Title: GRID2, Glutamate receptor ionotropic, delta-2 in Homo sapiens

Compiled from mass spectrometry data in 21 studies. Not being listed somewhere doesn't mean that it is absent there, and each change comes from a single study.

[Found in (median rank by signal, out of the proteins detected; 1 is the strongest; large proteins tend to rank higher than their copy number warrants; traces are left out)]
cerebellum; no. 540 of 3700 (5 studies, 160 to 770)
A549-ACE2 cells (Homo sapiens with Severe acute respiratory syndrome coronavirus 2); no. 1400 of 5700 (1 study)
A549-ACE2 cells (Homo sapiens with Severe acute respiratory syndrome-related coronavirus); no. 1500 of 5700 (1 study)
Purkinje cells; no. 1500 of 3400 (1 study)
iPSC-derived cortical neurons; no. 1900 of 4600 (1 study)
colorectal adenoma; no. 2400 of 5200 (2 studies, 2000 to 2800)
MAST109 cells; no. 3100 of 8700 (1 study)
KCNR cells; no. 3300 of 8700 (1 study)
A549-ACE2 cells; no. 2700 of 5700 (1 study)
Mast97 cells; no. 3400 of 8700 (1 study)
cortical organoids; no. 2900 of 4800 (1 study)
iPSC-derived astrocytes (Homo sapiens with JC polyomavirus); no. 4000 of 7600 (1 study)
germinal vesicle oocytes; no. 4100 of 6000 (1 study)
PANC-1 cells; no. 5300 of 8600 (1 study)

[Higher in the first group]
14 days of differentiation (PBS) vs undifferentiated — human neural stem cells differentiated in culture for 14 days vs human neural stem cells in culture — quantified only in PBS (n=3)
JPH203 vs untreated — human MIA PaCa-2 pancreatic cancer cells — 1.3x (n=3)

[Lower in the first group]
Ngn2-induced neurons (18 days) vs hiPSCs — human hiPSC-derived Ngn2-induced neurons vs human hiPSCs — 4x (n=2)
day 1 vs day 0 of neuronal differentiation — H9 human embryonic stem cells differentiating into induced neurons by NGN2 induction — 1.6x (n=2)
day 2 vs day 0 of neuronal differentiation — H9 human embryonic stem cells differentiating into induced neurons by NGN2 induction — 2.6x (n=2)
day 8 vs day 0 of neuronal differentiation — H9 human embryonic stem cells differentiating into induced neurons by NGN2 induction — 1.4x (n=2)
day 10 vs day 0 of neuronal differentiation — H9 human embryonic stem cells differentiating into induced neurons by NGN2 induction — 1.3x (n=2)
day 12 vs day 0 of neuronal differentiation — H9 human embryonic stem cells differentiating into induced neurons by NGN2 induction — 1.5x (n=2)
day 7 of neuronal induction vs undifferentiated iPSCs — human iPSC-derived cells carrying doxycycline-inducible NGN2, cultured feeder-free — quantified only in iPSC (n=3)
day 14 of neuronal induction vs undifferentiated iPSCs — human iPSC-derived cells carrying doxycycline-inducible NGN2, cultured feeder-free — 2.2x (n=3)
day 3 of neuronal differentiation vs undifferentiated iPSCs — human KOLF2.1J iPSCs differentiated into neurons in culture — quantified only in day 0 (n=5)